Title: Transcriptional-regulating factor 1 (TRERF1), Homo sapiens [Q96PN7]

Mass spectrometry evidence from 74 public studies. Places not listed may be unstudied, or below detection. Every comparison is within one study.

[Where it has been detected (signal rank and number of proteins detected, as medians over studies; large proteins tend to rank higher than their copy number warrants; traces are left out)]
UM-UC-3 cells [rank 1700 of 5200 (1 study)]
D283 Med cells [rank 3400 of 9600 (1 study)]
Hs 578T cells [rank 2700 of 5500 (1 study)]
CD8+ CAR-T cells [rank 3000 of 6400 (1 study)]
BeWo b30 cells [rank 2400 of 4000 (1 study)]
SU.86.86 cells [rank 3600 of 7900 (1 study)]
KYSE-270 cells [rank 3700 of 8300 (1 study)]
LM2 cells [rank 3800 of 7400 (1 study)]
induced pluripotent stem cells [rank 3800 of 7200 (3 studies, 3800 to 5500)]
embryoid bodies [rank 4500 of 9500 (1 study)]
U1 cells (Homo sapiens with Human immunodeficiency virus 1) [rank 3700 of 6400 (1 study)]
U937 cells [rank 3700 of 6400 (3 studies, 2200 to 4400)]
HAP1 cells [rank 4200 of 7600 (5 studies, 390 to 6200)]
THP-1 cells [rank 4100 of 6700 (2 studies, 3800 to 4400)]
Jurkat cells [rank 4400 of 7700 (1 study)]
MDA-MB-231 cells [rank 4900 of 8500 (4 studies, 3400 to 6100)]
IMR-90 cells [rank 5100 of 8800 (1 study)]
THP-1 macrophages [rank 4600 of 7100 (1 study)]
HT-1080 cells [rank 5100 of 8900 (1 study)]
PANC-1 cells [rank 5100 of 8500 (2 studies, 5000 to 5200)]
THP-1 macrophages (Homo sapiens with Vaccinia virus) [rank 4700 of 7200 (1 study)]
KM12 cells [rank 4600 of 6700 (1 study)]
cancer cell lines [rank 4900 of 7300 (1 study)]
iPSC-derived retinal pigment epithelium [rank 5000 of 7600 (1 study)]
A549 cells (Homo sapiens with Influenza A virus) [rank 5400 of 8600 (1 study)]
lymphoma cell lines [rank 5700 of 9100 (1 study)]
PC-3 cells [rank 5500 of 8300 (2 studies, 5100 to 5800)]
LS180 cells [rank 6400 of 11000 (1 study)]
NALM-6 cells [rank 5700 of 8100 (1 study)]
embryonic stem cells [rank 6200 of 9300 (2 studies, 5700 to 6600)]
foreskin fibroblasts [rank 6100 of 9000 (1 study)]
1321N1 cells [rank 7100 of 11000 (1 study)]
Merkel cell carcinoma xenograft tumor (Homo sapiens with Mus musculus) [rank 7200 of 11000 (1 study)]
HCT116 cells [rank 7400 of 11000 (1 study)]

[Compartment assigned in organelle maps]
nucleus [NCI-H1975 cells, NCI-H2009 cells, NCI-H727 cells]
nucleosol [MCF7 cells]
nucleus, including speckles [NCI-H322 cells]

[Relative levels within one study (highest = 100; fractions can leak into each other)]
upper aerodigestive tract cancer cell lines 100, urinary tract cancer cells 99, pancreas cancer cell lines 95, haematopoietic and lymphoid cancer cell lines 93, down to skin cancer cell lines 35
LCC2 cells 100, HCC70 cells 94, MCF7 cells 65, BT-549 cells 59, down to HCC1187 cells 22
HCC1143 cells 100, SUM149PT cells 85, MCF7 cells 62, MDA-MB-157 cells 58, down to CAL-51 cells 36
MDA-MB-231 cells 100, SUM185PE cells 58, BT-549 cells 51, HCC1937 cells 36, down to MDA-MB-468 cells 26
KYSE-270 cells 100, SU.86.86 cells 94, TT cells 3

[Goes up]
A-83-01 vs no inhibitor, both with TGFb, in human LX2 hepatic stellate cells: 3.3× (n=3)
hydroxychloroquine vs water control, in human MIA PaCa-2 pancreatic cancer cells: quantified only in HCQ (n=3)
2% DMSO vs N2B27 medium without DMSO, in human naive pluripotent stem cells differentiated in 2D culture toward trophectoderm: 1.8×

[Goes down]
cortical organoids (IDMA medium) vs undifferentiated iPSCs, in 10-week cortical organoids differentiated from human induced pluripotent stem cells vs human induced pluripotent stem cells (UCLiOO017-A-1 line): quantified only in iPSC (n=3)
embryoid body differentiation vs undifferentiated stem cells, in embryoid bodies differentiated from human HS980 embryonic stem cells vs human HS980 embryonic stem cells: 1.3× (n=3)
auxin-induced UPF1 depletion (15 h) vs DMSO, in human HCT116 cells with auxin-inducible degron-tagged UPF1: 1.6× (n=5)
auxin-induced UPF1 depletion (18 h) vs DMSO, in human HCT116 cells with auxin-inducible degron-tagged UPF1: 2.5× (n=5)
auxin-induced UPF1 depletion (24 h) vs DMSO, in human HCT116 cells with auxin-inducible degron-tagged UPF1: 2.1× (n=4)
MG132 vs DMSO in complete medium, in human HEK293T cells: 1.7× (n=4)
MVA infection with cytosine arabinoside (18 h) vs mock-infected, in human HFFF-TERT telomerase-immortalised foreskin fibroblasts: 1.4× (n=2)
Inflachromene (5 days) vs untreated, in proliferative early-passage human IMR90 lung fibroblasts: 2.2× (n=3)
serum starvation (0.01% FBS, 1 day) vs complete medium, in proliferative early-passage human IMR90 lung fibroblasts: 2× (n=3)
Ngn2-induced neurons (18 days) vs hiPSCs, in human hiPSC-derived Ngn2-induced neurons vs human hiPSCs: 18× (n=2)
day 1 vs day 0 of neuronal differentiation, in H9 human embryonic stem cells differentiating into induced neurons by NGN2 induction: 2.1× (n=2)
day 2 vs day 0 of neuronal differentiation, in H9 human embryonic stem cells differentiating into induced neurons by NGN2 induction: 1.8× (n=2)
day 4 vs day 0 of neuronal differentiation, in H9 human embryonic stem cells differentiating into induced neurons by NGN2 induction: 1.6× (n=2)
day 6 vs day 0 of neuronal differentiation, in H9 human embryonic stem cells differentiating into induced neurons by NGN2 induction: 1.8× (n=2); this study has 3 more such comparisons
day 7 of neuronal induction vs undifferentiated iPSCs, in human iPSC-derived cells carrying doxycycline-inducible NGN2, cultured feeder-free: quantified only in iPSC (n=3)
day 14 of neuronal induction vs undifferentiated iPSCs, in human iPSC-derived cells carrying doxycycline-inducible NGN2, cultured feeder-free: quantified only in iPSC (n=3)
day 3 of neuronal differentiation vs undifferentiated iPSCs, in human KOLF2.1J iPSCs differentiated into neurons in culture: 1.6× (n=5)
day 7 of neuronal differentiation vs undifferentiated iPSCs, in human KOLF2.1J iPSCs differentiated into neurons in culture: 2.3× (n=5)
day 1 vs day 0 of doxycycline-induced NGN3 differentiation, in human NGN3-inducible iPSC-derived neurons (NGN3m line) differentiated in culture: quantified only in Day 0 (n=3)
day 3 vs day 0 of doxycycline-induced NGN3 differentiation, in human NGN3-inducible iPSC-derived neurons (NGN3m line) differentiated in culture: quantified only in Day 0 (n=3)
day 5 vs day 0 of doxycycline-induced NGN3 differentiation, in human NGN3-inducible iPSC-derived neurons (NGN3m line) differentiated in culture: quantified only in Day 0 (n=3)
erdafitinib-resistant vs parental, in human JMSU1 bladder cancer cells: 1.5× (n=3)
compound T (48 h) vs DMSO, in human LNCaP cells: 1.9× (n=3)
TGFb vs serum-free medium alone, in human LX2 hepatic stellate cells: 3.8× (n=3)
palbociclib (7 days) vs DMSO, in serum-containing medium, in human MDA-MB-231 breast cancer cells: 1.5× (n=2)
palbociclib (7 days) vs DMSO, serum-free medium for the last 24 h, in human MDA-MB-231 breast cancer cells: 1.5× (n=3)
compound T (48 h) vs DMSO, in human PC3 cells: 1.8× (n=3)
prostratin vs untreated, in human U1 promonocytic cells latently infected with HIV-1: 1.3× (n=3)
DON plus prostratin vs untreated, in human U1 promonocytic cells latently infected with HIV-1: 1.3× (n=3)
H2O2 (60 min) vs untreated, in chromatin fraction of human U2OS cells: 2.1× (n=4)
DON vs untreated, in human U937 promonocytic cells: 1.3× (n=3)
DON plus prostratin vs untreated, in human U937 promonocytic cells: 1.3× (n=3)

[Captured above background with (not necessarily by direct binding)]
BirA*-GR pull-down vs BirA* alone, both with dexamethasone, in BioID streptavidin pull-downs of BirA*-GR from human Flp-In T-REx 293 cells vs streptavidin pull-downs of BirA* control from human Flp-In T-REx 293 cells: quantified only in GR Dex (n=2)
anti-FLAG (FLAG-TCF7L1) pull-down vs IgG control, in chromatin immunoprecipitates from doxycycline-induced human H9-TCF7L1 embryonic stem cells: quantified only in FLAG-TCF7L1 (n=3)
HDAC1-FLAG pull-down vs control pull-down, in anti-FLAG pull-downs from human HAP1 cells: quantified only in HDAC1-FLAG (n=3)
C/EBPα p42-BirA vs BirA alone, in neutravidin pull-downs of biotinylated proteins from human NB4 cells expressing BirA ligase: 45× (n=8)
C/EBPα p30-BirA vs BirA alone, in neutravidin pull-downs of biotinylated proteins from human NB4 cells expressing BirA ligase: 18× (n=4)
myc-BirA*-TLE3 proximity labelling vs myc-BirA* alone, in streptavidin pull-downs from human U2OS cells expressing myc-BirA* constructs: quantified only in TLE3 bait (n=2)
AR pull-down vs normal rabbit serum control pull-down, both with DHT for 2 h, in RIME chromatin pull-downs from human VCaP cells: quantified only in AR DMSO DHT (n=3)

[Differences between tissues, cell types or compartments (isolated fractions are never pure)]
nucleus vs cytosol, resting cells, in Homo sapiens CD4+ T cells: 5.9× higher (n=3)
nucleus vs whole cell input, in human neural stem cells: 2.5× higher (n=4)
nucleus vs cytosol, in human neural stem cells: 2.8× higher (n=4)

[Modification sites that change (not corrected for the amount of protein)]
S1066 phosphorylation (Q96PN7): 10% serum (10 min) vs untreated, in human HaCaT cells: 2.5× lower (n=4)
S145 phosphorylation (Q96PN7): DYRK1A(WT)-SFB overexpression vs parental, in human RPE-1 retinal pigment epithelial cells: 1.8× lower (n=4)
S145 phosphorylation (Q96PN7): kinase-dead DYRK1A(K188R)-SFB vs wild-type DYRK1A-SFB overexpression, in human RPE-1 retinal pigment epithelial cells: 2× higher (n=4)
S491 phosphorylation (Q96PN7): MRTX1257 (72 h) vs DMSO, in human NCI-H358 lung cancer cells: 1.7× lower (n=4)
S491 phosphorylation (Q96PN7): USP7 inhibitor (2 h) vs untreated, in human retinal pigment epithelial cells: 1.4× lower (n=3)
S491 phosphorylation (Q96PN7): USP7 inhibitor (4 h) vs untreated, in human retinal pigment epithelial cells: 1.5× lower (n=2)
S491 phosphorylation (Q96PN7): okadaic acid vs untreated, in human retinal pigment epithelial cells: 2× lower (n=3)
S494 phosphorylation (Q96PN7): MRTX1257 (72 h) vs DMSO, in human NCI-H358 lung cancer cells: 1.5× lower (n=4)
S494 phosphorylation (Q96PN7): vvDD-IL2 vaccinia virus infection vs mock, in human PANC-1 pancreatic carcinoma cells: 1.4× higher (n=4)
S621 phosphorylation (Q96PN7): 10% serum (10 min) vs untreated, in human ML-1 cells: 32× lower (n=4)
S715 phosphorylation (Q96PN7): 10% serum (10 min) vs untreated, in human BT-474 cells: 75× higher (n=4)
S715 phosphorylation (Q96PN7): 10% serum (10 min) vs untreated, in human DLD-1 cells: 18× higher (n=4)
S715 phosphorylation (Q96PN7): 10% serum (10 min) vs untreated, in human HaCaT cells: 35× higher (n=4)
S758 phosphorylation (Q96PN7): 10% serum (10 min) vs untreated, in human ML-1 cells: 3.6× lower (n=4)
S762 phosphorylation (Q96PN7): DYRK1B-SFB overexpression (doxycycline, 36 h) vs DYRK1B control line, in human RPE1 epithelial cells: 1.6× lower (n=2)
S975 phosphorylation (Q96PN7): vvDD-IL2 vaccinia virus infection vs mock, in human PANC-1 pancreatic carcinoma cells: 1.6× lower (n=4)
T709 phosphorylation (Q96PN7): 10% serum (10 min) vs untreated, in human BT-474 cells: 130× higher (n=4)
T709 phosphorylation (Q96PN7): 10% serum (10 min) vs untreated, in human ML-1 cells: 34× higher (n=4)
T709 phosphorylation (Q96PN7): vvDD-IL2 vaccinia virus infection vs mock, in human PANC-1 pancreatic carcinoma cells: 1.3× higher (n=4)
T743 phosphorylation (Q96PN7): 10% serum (10 min) vs untreated, in human BT-474 cells: 3× higher (n=4)
T743 phosphorylation (Q96PN7): 10% serum (10 min) vs untreated, in human DLD-1 cells: 1.7× higher (n=4)
T743 phosphorylation (Q96PN7): 10% serum (10 min) vs untreated, in human HaCaT cells: 4.2× higher (n=4)
T743 phosphorylation (Q96PN7): FGF4 (1 h) vs untreated, in human MCF-7 breast cancer cells: 4.4× higher (n=3)
T743 phosphorylation (Q96PN7): 10% serum (10 min) vs untreated, in human ML-1 cells: 1.9× higher (n=4)
T743 phosphorylation (Q96PN7): additional 10% serum (10 min) vs untreated, in human SU-DHL-4 cells: 1.8× higher (n=4)
T746 phosphorylation (Q96PN7): 10% serum (10 min) vs untreated, in human BT-474 cells: 2.9× higher (n=4)
T746 phosphorylation (Q96PN7): 10% serum (10 min) vs untreated, in human DLD-1 cells: 1.8× higher (n=4)
T746 phosphorylation (Q96PN7): 10% serum (10 min) vs untreated, in human HaCaT cells: 4.2× higher (n=4)
T746 phosphorylation (Q96PN7): FGF4 (1 h) vs untreated, in human MCF-7 breast cancer cells: 4× higher (n=3)
T746 phosphorylation (Q96PN7): 10% serum (10 min) vs untreated, in human ML-1 cells: 1.9× higher (n=4)
T746 phosphorylation (Q96PN7): additional 10% serum (10 min) vs untreated, in human SU-DHL-4 cells: 1.9× higher (n=4)
T767 phosphorylation (Q96PN7): hypoxia and glucose deprivation vs normoxia and glucose-replete, in human 5637 bladder cancer cells: quantified only in 5637 normoxia (n=3)
T767 phosphorylation (Q96PN7): 10% serum (10 min) vs untreated, in human cardiac myocytes (HCM) in culture: 7.8× lower (n=4)
T767 phosphorylation (Q96PN7): SCF (30 min) vs untreated, in human skin-derived mast cells cultured from skin: quantified only in SCF 30 min (n=3)
T767 phosphorylation (Q96PN7): SCF (30 min) vs untreated, in human skin-derived mast cells cultured from foreskin tissue: quantified only in SCF 30 min (n=3)
Y683 phosphorylation (Q96PN7): 10% serum (10 min) vs untreated, in human ML-1 cells: 1.7× higher (n=4)
Y708 phosphorylation (Q96PN7): 10% serum (10 min) vs untreated, in human BT-474 cells: 76× higher (n=4)
Y708 phosphorylation (Q96PN7): 10% serum (10 min) vs untreated, in human DLD-1 cells: 6.6× higher (n=4)
Y708 phosphorylation (Q96PN7): 10% serum (10 min) vs untreated, in human HaCaT cells: 12× higher (n=4)